SPAC11D3.04c Uncharacterized protein C11D3.04c, Schizosaccharomyces pombe

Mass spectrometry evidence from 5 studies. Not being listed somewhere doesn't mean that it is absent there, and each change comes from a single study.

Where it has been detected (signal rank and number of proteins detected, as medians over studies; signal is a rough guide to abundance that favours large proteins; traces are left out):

- cultured cells: no. 1200 of 2400 (3 studies, 610 to 1400)

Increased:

- culture medium of Schizosaccharomyces pombe cells grown in defined synthetic medium for 12 h; phosphate starvation for 12 h vs phosphate-replete medium: 3.3x (n=3)

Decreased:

- fission yeast p41-nmt1:slp1 cells grown in EMM; thiamine (6 h, slp1 repression) vs 0 h: 2.4x (n=4)
- Schizosaccharomyces pombe whole-cell lysates; phosphate-free medium for 8 h vs before starvation: 1.4x